**Mus musculus Catsperd – Cation channel sperm-associated auxiliary subunit delta [E9Q9F6]**

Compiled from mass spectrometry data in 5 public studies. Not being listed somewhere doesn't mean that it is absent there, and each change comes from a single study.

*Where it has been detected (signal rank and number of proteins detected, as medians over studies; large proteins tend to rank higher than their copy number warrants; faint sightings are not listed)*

sperm | #2000 of 4600 (2 studies, 1400 to 2600)
round spermatids | #2500 of 5200 (1 study)
testis | #4700 of 8400 (1 study)

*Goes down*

Mov10l1 conditional knockout vs littermate control — testes of adult mice — 2.3-fold (n=5)